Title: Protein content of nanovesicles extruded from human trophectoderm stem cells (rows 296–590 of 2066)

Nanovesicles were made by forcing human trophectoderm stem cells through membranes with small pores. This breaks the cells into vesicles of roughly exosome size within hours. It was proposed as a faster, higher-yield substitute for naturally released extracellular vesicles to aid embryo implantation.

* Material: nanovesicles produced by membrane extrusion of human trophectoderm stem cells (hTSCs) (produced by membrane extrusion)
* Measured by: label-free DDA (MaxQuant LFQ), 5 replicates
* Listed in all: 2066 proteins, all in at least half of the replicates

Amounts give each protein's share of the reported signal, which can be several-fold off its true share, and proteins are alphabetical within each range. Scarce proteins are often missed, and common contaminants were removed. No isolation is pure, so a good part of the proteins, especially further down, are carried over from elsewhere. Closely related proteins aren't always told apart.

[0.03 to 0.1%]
ABCE1 (ATP-binding cassette sub-family E member 1) [P61221]: annotated in: cytoplasm and mitochondrion; ACTR1A (Alpha-centractin) [P61163]: annotated in: cytoplasm and cytoskeleton; ACTR2 (Actin-related protein 2) [P61160]: annotated in: cytoplasm and cytoskeleton; ADAM10 (Disintegrin and metalloproteinase domain-containing protein 10) [O14672]: annotated in: cell membrane and Golgi; AGPS (Alkyldihydroxyacetonephosphate synthase, peroxisomal) [O00116]: annotated in: peroxisome; AIFM1 (Apoptosis-inducing factor 1, mitochondrial) [O95831]: annotated in: mitochondrion and cytoplasm; ALDH18A1 (Delta-1-pyrroline-5-carboxylate synthase) [P54886]: annotated in: mitochondrion; ALDH6A1 (Methylmalonate-semialdehyde/malonate-semialdehyde dehydrogenase [acylating], mitochondrial) [Q02252]: annotated in: mitochondrion; ALDH7A1 (Alpha-aminoadipic semialdehyde dehydrogenase) [P49419]: annotated in: cytoplasm and cytosol; ALDOA (Fructose-bisphosphate aldolase A) [P04075]: annotated in: cytoplasm and myofibril; ARL6IP5 (PRA1 family protein 3) [O75915]: annotated in: endoplasmic reticulum and cell membrane; ATL3 (Atlastin-3) [Q6DD88]: annotated in: endoplasmic reticulum; ATP5F1C (ATP synthase F(1) complex subunit gamma, mitochondrial) [P36542]: annotated in: mitochondrion; ATP5MK (ATP synthase F(0) complex subunit k, mitochondrial) [Q96IX5]: annotated in: mitochondrion; B4DLN1 (cDNA FLJ60124, highly similar to Mitochondrial dicarboxylate carrier); BUB3 (Mitotic checkpoint protein BUB3) [O43684]: annotated in: nucleus and chromosome; C1QBP (Complement component 1 Q subcomponent-binding protein, mitochondrial) [Q07021]: annotated in: mitochondrion and nucleus; CALU (Calumenin) [O43852]: annotated in: endoplasmic reticulum and Golgi; CAND1 (Cullin-associated NEDD8-dissociated protein 1) [Q86VP6]: annotated in: cytoplasm and nucleus; CAP1 (Adenylyl cyclase-associated protein 1) [Q01518]: annotated in: cell membrane; CAV1 (Caveolin-1) [Q03135]: annotated in: Golgi and cell membrane; CCDC47 (PAT complex subunit CCDC47) [Q96A33]: annotated in: endoplasmic reticulum and rough endoplasmic reticulum membrane; CD63 (CD63 antigen) [P08962]: annotated in: cell membrane and lysosome; CFL1 (Cofilin-1) [P23528]: annotated in: nucleus and cytoplasm; CLIC1 (Chloride intracellular channel protein 1) [O00299]: annotated in: nucleus and cytoplasm; CORO1C (Coronin-1C) [Q9ULV4]: annotated in: cell membrane and cell projection; CYB5B (Cytochrome b5 type B) [O43169]: annotated in: mitochondrion; DAD1 (Dolichyl-diphosphooligosaccharide--protein glycosyltransferase subunit DAD1) [P61803]: annotated in: endoplasmic reticulum.
DDX1 (ATP-dependent RNA helicase DDX1) [Q92499]: annotated in: nucleus and cytoplasm; DDX21 (Nucleolar RNA helicase 2) [Q9NR30]: annotated in: nucleus and nucleolus; DDX5 (Probable ATP-dependent RNA helicase DDX5) [P17844]: annotated in: nucleus and nucleolus; DECR1 (2,4-dienoyl-CoA reductase [(3E)-enoyl-CoA-producing], mitochondrial) [Q16698]: annotated in: mitochondrion; DLAT (Dihydrolipoyllysine-residue acetyltransferase component of pyruvate dehydrogenase complex, mitochondrial) [P10515]: annotated in: mitochondrion; DNAJC13 (DnaJ homolog subfamily C member 13) [O75165]: annotated in: early endosome and early endosome membrane; DPP4 (Dipeptidyl peptidase 4) [P27487]: annotated in: secreted and cell membrane; DYNC1I2 (Cytoplasmic dynein 1 intermediate chain 2) [Q13409]: annotated in: cytoplasm and cytoskeleton; ECE1 (Endothelin-converting enzyme 1) [P42892]: annotated in: cell membrane; ECI2 (Enoyl-CoA delta isomerase 2) [O75521]: annotated in: mitochondrion and peroxisome; EEF1D (Elongation factor 1-delta) [P29692]: annotated in: nucleus; EFTUD2 (116 kDa U5 small nuclear ribonucleoprotein component) [Q15029]: annotated in: nucleus; EHD2 (EH domain-containing protein 2) [Q9NZN4]: annotated in: cell membrane and membrane; EIF2S1 (Eukaryotic translation initiation factor 2 subunit 1) [P05198]: annotated in: cytoplasm and stress granule; EIF3A (Eukaryotic translation initiation factor 3 subunit A) [Q14152]: annotated in: cytoplasm; EIF3C/EIF3CL (Eukaryotic translation initiation factor 3 subunit C) [Q99613]: annotated in: cytoplasm; EIF3L (Eukaryotic translation initiation factor 3 subunit L) [Q9Y262]: annotated in: cytoplasm; EIF4A1 (Eukaryotic initiation factor 4A-I) [P60842]: annotated in: cytoplasm and perinuclear region; EMC1 (ER membrane protein complex subunit 1) [Q8N766]: annotated in: endoplasmic reticulum; EMD (Emerin) [P50402]: annotated in: nucleus; ERAP1 (Endoplasmic reticulum aminopeptidase 1) [Q9NZ08]: annotated in: endoplasmic reticulum; ERLIN1 (Erlin-1) [O75477]: annotated in: endoplasmic reticulum; ERLIN2 (Erlin-2) [O94905]: annotated in: endoplasmic reticulum; ERO1A (ERO1-like protein alpha) [Q96HE7]: annotated in: endoplasmic reticulum and Golgi; ETFB (Electron transfer flavoprotein subunit beta) [P38117]: annotated in: mitochondrion; FBL (rRNA 2'-O-methyltransferase fibrillarin) [P22087]: annotated in: nucleus and nucleolus; FH (Fumarate hydratase, mitochondrial) [P07954]: annotated in: mitochondrion and cytoplasm; FLOT1 (Flotillin-1) [O75955]: annotated in: cell membrane and endosome.
FLOT2 (Flotillin-2) [Q14254]: annotated in: cell membrane and membrane; FUS (RNA-binding protein FUS) [P35637]: annotated in: nucleus; G6PD (Glucose-6-phosphate 1-dehydrogenase) [P11413]: annotated in: cytoplasm and cytosol; GALNT2 (Polypeptide N-acetylgalactosaminyltransferase 2) [Q10471]: annotated in: Golgi and secreted; GK/GK3 (Glycerol kinase) [P32189]: annotated in: mitochondrion and nucleus; GLS (Glutaminase kidney isoform, mitochondrial) [O94925]: annotated in: mitochondrion and cytoplasm; GNAI2 (Guanine nucleotide-binding protein G(i) subunit alpha-2) [P04899]: annotated in: cytoplasm and cytoskeleton; HK1 (Hexokinase-1) [P19367]: annotated in: mitochondrion and cytoplasm; HLA-B (HLA class I histocompatibility antigen, B alpha chain) [P01889]: annotated in: cell membrane and endoplasmic reticulum; HMGB1 (High mobility group protein B1) [P09429]: annotated in: nucleus and chromosome; HMOX2 (Heme oxygenase 2) [P30519]: annotated in: microsome membrane and endoplasmic reticulum; HNRNPA2B1 (Heterogeneous nuclear ribonucleoproteins A2/B1) [P22626]: annotated in: nucleus and nucleoplasm; HNRNPA3 (Heterogeneous nuclear ribonucleoprotein A3) [P51991]: annotated in: nucleus; HNRNPAB (Heterogeneous nuclear ribonucleoprotein A/B) [Q99729]: annotated in: nucleus and cytoplasm; HNRNPH1 (Heterogeneous nuclear ribonucleoprotein H) [P31943]: annotated in: nucleus and nucleoplasm; HNRNPR (Heterogeneous nuclear ribonucleoprotein R) [O43390]: annotated in: nucleus and microsome; HSD17B10 (3-hydroxyacyl-CoA dehydrogenase type-2) [Q99714]: annotated in: mitochondrion; HSD17B12 (Very-long-chain 3-oxoacyl-CoA reductase) [Q53GQ0]: annotated in: endoplasmic reticulum; HSPB1 (Heat shock protein beta-1) [P04792]: annotated in: cytoplasm and nucleus; HYOU1 (Hypoxia up-regulated protein 1) [Q9Y4L1]: annotated in: endoplasmic reticulum; IDH2 (Isocitrate dehydrogenase [NADP], mitochondrial) [P48735]: annotated in: mitochondrion; IGF2BP1 (Insulin-like growth factor 2 mRNA-binding protein 1) [Q9NZI8]: annotated in: nucleus and cytoplasm; IGF2R (Cation-independent mannose-6-phosphate receptor) [P11717]: annotated in: Golgi and endosome membrane; IL6ST (Interleukin-6 receptor subunit beta) [P40189]: annotated in: cell membrane and secreted; KIF5B (Kinesin-1 heavy chain) [P33176]: annotated in: cytoplasm and cytoskeleton; KTN1 (Kinectin) [Q86UP2]: annotated in: endoplasmic reticulum; LARS1 (Leucine--tRNA ligase, cytoplasmic) [Q9P2J5]: annotated in: cytoplasm; LDHB (L-lactate dehydrogenase B chain) [P07195]: annotated in: cytoplasm and mitochondrion.
LMNB1 (Lamin-B1) [P20700]: annotated in: nucleus; LMNB2 (Lamin-B2) [Q03252]: annotated in: nucleus; LMO7 (LIM domain only protein 7) [E9PMS6]; LONP1 (Lon protease homolog, mitochondrial) [P36776]: annotated in: mitochondrion; LTA4H (Leukotriene A-4 hydrolase) [P09960]: annotated in: cytoplasm; MACROH2A1 (Core histone macro-H2A.1) [O75367]: annotated in: nucleus and chromosome; MAN2A1 (Alpha-mannosidase 2) [Q16706]: annotated in: Golgi; MAP1A (Microtubule-associated protein 1A) [P78559]: annotated in: cytoplasm and cytoskeleton; MATR3 (Matrin-3) [P43243]: annotated in: nucleus; METAP2 (Methionine aminopeptidase 2) [P50579]: annotated in: cytoplasm; MLEC (Malectin) [Q14165]: annotated in: endoplasmic reticulum; MRC2 (C-type mannose receptor 2) [Q9UBG0]: annotated in: membrane; MTDH (Protein LYRIC) [Q86UE4]: annotated in: endoplasmic reticulum and nucleus; MYADM (Myeloid-associated differentiation marker) [Q96S97]: annotated in: membrane; MYBBP1A (Myb-binding protein 1A) [Q9BQG0]: annotated in: cytoplasm and nucleus; MYL3 (Myosin light chain 3) [P08590]; MYL9 (Myosin regulatory light polypeptide 9) [P24844]: annotated in: cytoplasm and cytoskeleton; NAMPT (Nicotinamide phosphoribosyltransferase) [P43490]: annotated in: nucleus and cytoplasm; NDUFA9 (NADH dehydrogenase [ubiquinone] 1 alpha subcomplex subunit 9, mitochondrial) [Q16795]: annotated in: mitochondrion; NDUFV2 (NADH dehydrogenase [ubiquinone] flavoprotein 2, mitochondrial) [P19404]: annotated in: mitochondrion; NONO (Non-POU domain-containing octamer-binding protein) [Q15233]: annotated in: nucleus and nucleolus; NOP56 (Nucleolar protein 56) [O00567]: annotated in: nucleus and nucleolus; NOP58 (Nucleolar protein 58) [Q9Y2X3]: annotated in: nucleus and nucleolus; NPEPPS (Puromycin-sensitive aminopeptidase) [P55786]: annotated in: cytoplasm and cytosol; OSBPL3 (Oxysterol-binding protein-related protein 3) [Q9H4L5]: annotated in: endoplasmic reticulum and cytoplasm; P4HA2 (Prolyl 4-hydroxylase subunit alpha-2) [O15460]: annotated in: endoplasmic reticulum; PAPSS2 (Bifunctional 3'-phosphoadenosine 5'-phosphosulfate synthase 2) [O95340]; PARP1 (Poly [ADP-ribose] polymerase 1) [P09874]: annotated in: chromosome and nucleus.
PARP4 (Protein mono-ADP-ribosyltransferase PARP4) [Q9UKK3]: annotated in: cytoplasm and nucleus; PCYOX1 (Prenylcysteine oxidase 1) [Q9UHG3]: annotated in: lysosome; PDIA5 (Protein disulfide-isomerase A5) [Q14554]: annotated in: endoplasmic reticulum; PDLIM5 (PDZ and LIM domain protein 5) [Q96HC4]: annotated in: postsynaptic density and presynapse; PDLIM7 (PDZ and LIM domain protein 7) [Q9NR12]: annotated in: cytoplasm and cytoskeleton; PFKL (ATP-dependent 6-phosphofructokinase, liver type) [P17858]: annotated in: cytoplasm; PITRM1 (Presequence protease, mitochondrial) [Q5JRX3]: annotated in: mitochondrion; PLIN3 (Perilipin-3) [O60664]: annotated in: lipid droplet and endosome membrane; PLOD1 (Procollagen-lysine,2-oxoglutarate 5-dioxygenase 1) [Q02809]: annotated in: rough endoplasmic reticulum membrane; PLXNB2 (Plexin-B2) [O15031]: annotated in: cell membrane; PPP2R1A (Serine/threonine-protein phosphatase 2A 65 kDa regulatory subunit A alpha isoform) [P30153]: annotated in: cytoplasm and nucleus; PRDX1 (Peroxiredoxin-1) [Q06830]: annotated in: cytoplasm and melanosome; PRDX3 (Thioredoxin-dependent peroxide reductase, mitochondrial) [P30048]: annotated in: mitochondrion and cytoplasm; PRDX5 (Peroxiredoxin-5, mitochondrial) [P30044]: annotated in: mitochondrion and cytoplasm; PRPF19 (Pre-mRNA-processing factor 19) [Q9UMS4]: annotated in: nucleus and nucleoplasm; PRR14L (Protein PRR14L) [Q5THK1]; PSMC2 (26S proteasome regulatory subunit 7) [P35998]: annotated in: cytoplasm; PSMC3 (26S proteasome regulatory subunit 6A) [R4GNH3]; PSMC4 (26S proteasome regulatory subunit 6B) [P43686]: annotated in: cytoplasm and nucleus; PSMC5 (26S proteasome regulatory subunit 8) [P62195]: annotated in: cytoplasm and nucleus; PSMC6 (26S proteasome regulatory subunit 10B) [P62333]: annotated in: cytoplasm and nucleus; PSMD1 (26S proteasome non-ATPase regulatory subunit 1) [Q99460]; PSMD2 (26S proteasome non-ATPase regulatory subunit 2) [Q13200]; PTPN1 (Tyrosine-protein phosphatase non-receptor type 1) [P18031]: annotated in: endoplasmic reticulum; PYGB (Glycogen phosphorylase, brain form) [P11216]; QARS1 (Glutamine--tRNA ligase) [P47897]: annotated in: cytoplasm and cytosol; RAB18 (Ras-related protein Rab-18) [Q9NP72]: annotated in: endoplasmic reticulum and Golgi; RAB1A (Ras-related protein Rab-1A) [P62820]: annotated in: Golgi and endoplasmic reticulum.
RAB5C (Ras-related protein Rab-5C) [P51148]: annotated in: cell membrane and early endosome membrane; RAN (GTP-binding nuclear protein Ran) [P62826]: annotated in: nucleus and cytoplasm; RCN1 (Reticulocalbin-1) [Q15293]: annotated in: endoplasmic reticulum; RECQL (ATP-dependent DNA helicase Q1) [P46063]: annotated in: nucleus; RER1 (Protein RER1) [O15258]: annotated in: Golgi; RNF213 (E3 ubiquitin-protein ligase RNF213) [Q63HN8]: annotated in: cytoplasm and cytosol; RPL10 (Large ribosomal subunit protein uL16) [P27635]: annotated in: cytoplasm; RPL17 (Large ribosomal subunit protein uL22) [P18621]: annotated in: cytoplasm; RPL21 (Large ribosomal subunit protein eL21) [P46778]: annotated in: cytoplasm and cytosol; RPL26/RPL26L1 (Large ribosomal subunit protein uL24) [P61254]: annotated in: cytoplasm; RPL27A (Large ribosomal subunit protein uL15) [P46776]: annotated in: cytoplasm; RPLP1 (Large ribosomal subunit protein P1) [P05386]; RPS10/RPS10P5 (Small ribosomal subunit protein eS10) [P46783]: annotated in: cytoplasm and nucleus; RPS17 (Small ribosomal subunit protein eS17) [P08708]: annotated in: cytoplasm and nucleus; RPS5 (Small ribosomal subunit protein uS7) [P46782]: annotated in: cytoplasm and nucleus; RSL1D1 (Ribosomal L1 domain-containing protein 1) [O76021]: annotated in: nucleus and nucleolus; SACM1L (Phosphatidylinositol-3-phosphatase SAC1) [Q9NTJ5]: annotated in: endoplasmic reticulum and Golgi; SCAMP3 (Secretory carrier-associated membrane protein 3) [O14828]: annotated in: membrane; SCARB2 (Lysosome membrane protein 2) [Q14108]: annotated in: lysosome; SCCPDH (Saccharopine dehydrogenase-like oxidoreductase) [Q8NBX0]; SEC61G (Protein transport protein Sec61 subunit gamma) [P60059]: annotated in: endoplasmic reticulum; SEC63 (Translocation protein SEC63 homolog) [Q9UGP8]: annotated in: endoplasmic reticulum; SEPTIN11 (Septin-11) [Q9NVA2]: annotated in: cytoplasm and cytoskeleton; SEPTIN7 (Septin-7) [Q16181]: annotated in: cytoplasm and chromosome; SF3B1 (Splicing factor 3B subunit 1) [O75533]: annotated in: nucleus; SFPQ (Splicing factor, proline- and glutamine-rich) [P23246]: annotated in: nucleus and cytoplasm; SLC25A1 (Tricarboxylate transport protein, mitochondrial) [P53007]: annotated in: mitochondrion; SLC25A11 (Mitochondrial 2-oxoglutarate/malate carrier protein) [Q02978]: annotated in: mitochondrion.
SLC25A12 (Electrogenic aspartate/glutamate antiporter SLC25A12, mitochondrial) [O75746]: annotated in: mitochondrion; SLC2A1 (Solute carrier family 2, facilitated glucose transporter member 1) [P11166]: annotated in: cell membrane and melanosome; SLC3A2 (Amino acid transporter heavy chain SLC3A2) [P08195]: annotated in: apical cell membrane and cell membrane; SLIRP (SRA stem-loop-interacting RNA-binding protein, mitochondrial) [Q9GZT3]: annotated in: mitochondrion and nucleus; SNRNP200 (U5 small nuclear ribonucleoprotein 200 kDa helicase) [O75643]: annotated in: nucleus; SRSF1 (Serine/arginine-rich splicing factor 1) [Q07955]: annotated in: cytoplasm and nucleus; SRSF2 (Serine/arginine-rich splicing factor 2) [Q01130]: annotated in: nucleus and nucleoplasm; SSBP1 (Single-stranded DNA-binding protein, mitochondrial) [Q04837]: annotated in: mitochondrion; STAT1 (Signal transducer and activator of transcription 1-alpha/beta) [P42224]: annotated in: cytoplasm and nucleus; STRAP (Serine-threonine kinase receptor-associated protein) [Q9Y3F4]: annotated in: cytoplasm and nucleus; SUCLG2 (Succinate--CoA ligase [GDP-forming] subunit beta, mitochondrial) [Q96I99]: annotated in: mitochondrion; TAP1 (Antigen peptide transporter 1) [Q03518]: annotated in: endoplasmic reticulum; TARS1 (Threonine--tRNA ligase 1, cytoplasmic) [P26639]: annotated in: cytoplasm; THBS1 (Thrombospondin-1) [P07996]: annotated in: secreted and cell surface; TMEM165 (Putative divalent cation/proton antiporter TMEM165) [Q9HC07]: annotated in: Golgi; TMX3 (Protein disulfide-isomerase TMX3) [Q96JJ7]: annotated in: endoplasmic reticulum; TOMM22 (Mitochondrial import receptor subunit TOM22 homolog) [Q9NS69]: annotated in: mitochondrion; TOMM70 (Mitochondrial import receptor subunit TOM70) [O94826]: annotated in: mitochondrion; TOP1 (DNA topoisomerase 1) [P11387]: annotated in: nucleus and nucleolus; TPI1 (Triosephosphate isomerase) [P60174]: annotated in: cytoplasm; TRPA1 (Transient receptor potential cation channel subfamily A member 1) [O75762]: annotated in: cell membrane; TXNDC5 (Thioredoxin domain-containing protein 5) [Q8NBS9]: annotated in: endoplasmic reticulum; UPF1 (Regulator of nonsense transcripts 1) [Q92900]: annotated in: cytoplasm and p-body; UQCRFS1/UQCRFS1P1 (Cytochrome b-c1 complex subunit Rieske, mitochondrial) [P47985]: annotated in: mitochondrion; VAPA (Vesicle-associated membrane protein-associated protein A) [Q9P0L0]: annotated in: endoplasmic reticulum and cell membrane; VARS1 (Valine--tRNA ligase) [P26640]; VCAM1 (Vascular cell adhesion protein 1) [P19320]: annotated in: cell membrane and secreted; VCL (Vinculin) [P18206]: annotated in: cell membrane and cell junction.
XRCC5 (X-ray repair cross-complementing protein 5) [P13010]: annotated in: nucleus and nucleolus; XRCC6 (X-ray repair cross-complementing protein 6) [P12956]: annotated in: nucleus and chromosome; YME1L1 (ATP-dependent zinc metalloprotease YME1L1) [Q96TA2]: annotated in: mitochondrion.

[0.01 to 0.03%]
ABCC4 (ATP-binding cassette sub-family C member 4) [O15439]: annotated in: basolateral cell membrane and apical cell membrane; ACOT9 (Acyl-coenzyme A thioesterase 9, mitochondrial) [Q9Y305]: annotated in: mitochondrion; ANXA1 (Annexin A1) [P04083]: annotated in: nucleus and cytoplasm; AP2M1 (AP-2 complex subunit mu) [Q96CW1]: annotated in: cell membrane and membrane; ARF4 (ADP-ribosylation factor 4) [P18085]: annotated in: Golgi and membrane; ATP5MG (ATP synthase F(0) complex subunit g, mitochondrial) [O75964]: annotated in: mitochondrion; BAG2 (BAG family molecular chaperone regulator 2) [O95816]; BCAP31 (B-cell receptor-associated protein 31) [P51572]: annotated in: endoplasmic reticulum; CALD1 (Caldesmon) [Q05682]: annotated in: cytoplasm and cytoskeleton; CAT (Catalase) [P04040]: annotated in: peroxisome; COL3A1 (Collagen alpha-1(III) chain) [P02461]: annotated in: secreted and extracellular space; COL5A1 (Collagen alpha-1(V) chain) [P20908]: annotated in: secreted and extracellular space; COX5A (Cytochrome c oxidase subunit 5A, mitochondrial) [P20674]: annotated in: mitochondrion.
CPD (Carboxypeptidase D) [O75976]: annotated in: cell membrane; CPT1A (Carnitine O-palmitoyltransferase 1, liver isoform) [P50416]: annotated in: mitochondrion; CYB5R1 (NADH-cytochrome b5 reductase 1) [Q9UHQ9]: annotated in: membrane; CYP2S1 (Cytochrome P450 2S1) [Q96SQ9]: annotated in: endoplasmic reticulum and microsome membrane; DDX3X (ATP-dependent RNA helicase DDX3X) [O00571]: annotated in: cell membrane and nucleus; DNM2 (Dynamin-2) [P50570]: annotated in: cytoplasm and cytoskeleton; DPYSL2 (Dihydropyrimidinase-related protein 2) [Q16555]: annotated in: cytoplasm and cytosol; DSG2 (Desmoglein-2) [Q14126]: annotated in: cell membrane and cell junction; ECHS1 (Enoyl-CoA hydratase, mitochondrial) [P30084]: annotated in: mitochondrion; EIF2S2 (Eukaryotic translation initiation factor 2 subunit 2) [P20042]: annotated in: cytoplasm and cytosol; EIF3B (Eukaryotic translation initiation factor 3 subunit B) [P55884]: annotated in: cytoplasm and stress granule; EIF3F (Eukaryotic translation initiation factor 3 subunit F) [O00303]: annotated in: cytoplasm; EIF4G1 (Eukaryotic translation initiation factor 4 gamma 1) [E9PGM1].
ELAVL1 (ELAV-like protein 1) [Q15717]: annotated in: cytoplasm and nucleus; ELP1 (Elongator complex protein 1) [O95163]: annotated in: cytoplasm and nucleus; EMC3 (ER membrane protein complex subunit 3) [Q9P0I2]: annotated in: endoplasmic reticulum; EPHA2 (Ephrin type-A receptor 2) [P29317]: annotated in: cell membrane and cell projection; ERGIC1 (Endoplasmic reticulum-Golgi intermediate compartment protein 1) [Q969X5]: annotated in: endoplasmic reticulum and Golgi; ERP29 (Endoplasmic reticulum resident protein 29) [P30040]: annotated in: endoplasmic reticulum and melanosome; ESYT2 (Extended synaptotagmin-2) [A0FGR8]: annotated in: cell membrane and endoplasmic reticulum; FAF2 (FAS-associated factor 2) [Q96CS3]: annotated in: cytoplasm and lipid droplet; FAU (Ubiquitin-like FUBI-ribosomal protein eS30 fusion protein) [P62861]: annotated in: cytoplasm and nucleus; FDFT1 (Squalene synthase) [P37268]: annotated in: endoplasmic reticulum; FKBP10 (Peptidyl-prolyl cis-trans isomerase FKBP10) [Q96AY3]: annotated in: endoplasmic reticulum; FNDC3B (Fibronectin type III domain-containing protein 3B) [Q53EP0]: annotated in: membrane; FXR1 (RNA-binding protein FXR1) [P51114]: annotated in: cytoplasm and cytoplasmic ribonucleoprotein granule.
GJA1 (Gap junction alpha-1 protein) [P17302]: annotated in: cell membrane and cell junction; GLG1 (Golgi apparatus protein 1) [Q92896]: annotated in: Golgi and cytoplasm; GSTK1 (Glutathione S-transferase kappa 1) [Q9Y2Q3]: annotated in: peroxisome; HIBADH (3-hydroxyisobutyrate dehydrogenase, mitochondrial) [P31937]: annotated in: mitochondrion; HM13 (Signal peptide peptidase) [Q8TCT9]: annotated in: endoplasmic reticulum and membrane; HMGA1 (High mobility group protein HMG-I/HMG-Y) [P17096]: annotated in: nucleus and chromosome; HNRNPDL (Heterogeneous nuclear ribonucleoprotein D-like) [O14979]: annotated in: nucleus and cytoplasm; HSPA1B/HSPA1A (Heat shock 70 kDa protein 1B) [P0DMV9]: annotated in: cytoplasm and cytoskeleton; ILK (Scaffold protein ILK) [Q13418]: annotated in: cell junction and focal adhesion; IPO5 (Importin-5) [O00410]: annotated in: cytoplasm and nucleus; IPO7 (Importin-7) [O95373]: annotated in: cytoplasm and nucleus; ITGA5 (Integrin alpha-5) [P08648]: annotated in: cell membrane and cell junction; LAMTOR1 (Ragulator complex protein LAMTOR1) [Q6IAA8]: annotated in: lysosome and late endosome membrane.
MAP4 (Microtubule-associated protein 4) [P27816]: annotated in: cytoplasm and cytoskeleton; MARCKS (Myristoylated alanine-rich C-kinase substrate) [P29966]: annotated in: cell membrane and cytoplasm; MARS1 (Methionine--tRNA ligase, cytoplasmic) [P56192]: annotated in: cytoplasm and cytosol; MCM7 (DNA replication licensing factor MCM7) [P33993]: annotated in: nucleus and chromosome; MOV10 (Helicase MOV-10) [Q9HCE1]: annotated in: cytoplasm and p-body; MTCH1 (Mitochondrial carrier homolog 1) [Q9NZJ7]: annotated in: mitochondrion; MYDGF (Myeloid-derived growth factor) [Q969H8]: annotated in: secreted and endoplasmic reticulum; NDUFA8 (NADH dehydrogenase [ubiquinone] 1 alpha subcomplex subunit 8) [P51970]: annotated in: mitochondrion; NDUFS3 (NADH dehydrogenase [ubiquinone] iron-sulfur protein 3, mitochondrial) [O75489]: annotated in: mitochondrion; NDUFS8 (NADH dehydrogenase [ubiquinone] iron-sulfur protein 8, mitochondrial) [O00217]: annotated in: mitochondrion; NES (Nestin) [P48681]; NSDHL (Sterol-4-alpha-carboxylate 3-dehydrogenase, decarboxylating) [Q15738]: annotated in: endoplasmic reticulum and lipid droplet; OGDH (2-oxoglutarate dehydrogenase complex component E1) [Q02218]: annotated in: mitochondrion and nucleus.
OTUB1 (Ubiquitin thioesterase OTUB1) [Q96FW1]: annotated in: cytoplasm; PABPC4 (Polyadenylate-binding protein 4) [Q13310]: annotated in: cytoplasm; PCBP1 (Poly(rC)-binding protein 1) [Q15365]: annotated in: nucleus and cytoplasm; PRDX4 (Peroxiredoxin-4) [Q13162]: annotated in: cytoplasm and endoplasmic reticulum; PSMC1 (26S proteasome regulatory subunit 4) [P62191]: annotated in: cytoplasm and nucleus; PSMD3 (26S proteasome non-ATPase regulatory subunit 3) [O43242]; PYCR1 (Pyrroline-5-carboxylate reductase 1, mitochondrial) [P32322]: annotated in: mitochondrion; RAI14 (Ankycorbin) [Q9P0K7]: annotated in: cytoplasm and cytoskeleton; RDH11 (Retinol dehydrogenase 11) [Q8TC12]: annotated in: endoplasmic reticulum; ROCK1 (Rho-associated protein kinase 1) [Q13464]: annotated in: cytoplasm and cytoskeleton; RPL14 (Large ribosomal subunit protein eL14) [P50914]: annotated in: cytoplasm; RPL18A (Large ribosomal subunit protein eL20) [Q02543]: annotated in: cytoplasm; RPL30 (Large ribosomal subunit protein eL30) [P62888]: annotated in: cytoplasm.
RPL32 (Large ribosomal subunit protein eL32) [P62910]: annotated in: cytoplasm; RPS11 (Small ribosomal subunit protein uS17) [P62280]: annotated in: cytoplasm and nucleus; RPSA (Small ribosomal subunit protein uS2) [P08865]: annotated in: cell membrane and cytoplasm; SCFD1 (Sec1 family domain-containing protein 1) [Q8WVM8]: annotated in: cytoplasm and endoplasmic reticulum; SDHA (Succinate dehydrogenase [ubiquinone] flavoprotein subunit, mitochondrial) [P31040]: annotated in: mitochondrion; SDHB (Succinate dehydrogenase [ubiquinone] iron-sulfur subunit, mitochondrial) [P21912]: annotated in: mitochondrion; SEC31A (Protein transport protein Sec31A) [O94979]: annotated in: cytoplasm and cytoplasmic vesicle; SLC1A5 (Neutral amino acid transporter B(0)) [Q15758]: annotated in: cell membrane and melanosome; SNX9 (Sorting nexin-9) [Q9Y5X1]: annotated in: cytoplasmic vesicle membrane and cell membrane; SSRP1 (FACT complex subunit SSRP1) [Q08945]: annotated in: nucleus and nucleolus; SUPT16H (FACT complex subunit SPT16) [Q9Y5B9]: annotated in: nucleus and chromosome; TAPBP (Tapasin) [O15533]: annotated in: endoplasmic reticulum; TBL2 (Transducin beta-like protein 2) [Q9Y4P3].
TMED2 (Transmembrane emp24 domain-containing protein 2) [Q15363]: annotated in: cytoplasmic vesicle membrane and cytoplasmic vesicle; TOMM40 (Mitochondrial import receptor subunit TOM40 homolog) [O96008]: annotated in: mitochondrion; TPD52L2 (Tumor protein D54) [O43399]; TRIM25 (E3 ubiquitin/ISG15 ligase TRIM25) [Q14258]: annotated in: cytoplasm and stress granule; UCHL1 (Ubiquitin carboxyl-terminal hydrolase isozyme L1) [P09936]: annotated in: cytoplasm and endoplasmic reticulum.